## Trypanosoma cruzi adenylate kinase (TCDM_04158)

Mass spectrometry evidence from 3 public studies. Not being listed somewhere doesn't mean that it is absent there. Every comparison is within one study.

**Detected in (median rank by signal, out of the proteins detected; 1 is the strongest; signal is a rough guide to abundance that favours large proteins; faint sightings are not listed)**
cultured cells	#620 of 3200 (3 studies, 240 to 1200)
cultured cells (Trypanosoma cruzi with Rattus norvegicus)	#990 of 3100 (1 study)

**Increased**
metacyclic trypomastigotes vs epimastigotes [Trypanosoma cruzi Sylvio X10 metacyclic trypomastigotes purified from culture vs Trypanosoma cruzi Sylvio X10 epimastigotes from axenic culture]: 4.1× (n=4)
cell-derived trypomastigotes vs epimastigotes [Trypanosoma cruzi Sylvio X10 cell culture-derived trypomastigotes from infected H9-C2 cardiomyocyte cultures vs Trypanosoma cruzi Sylvio X10 epimastigotes from axenic culture]: 3.2× (n=4)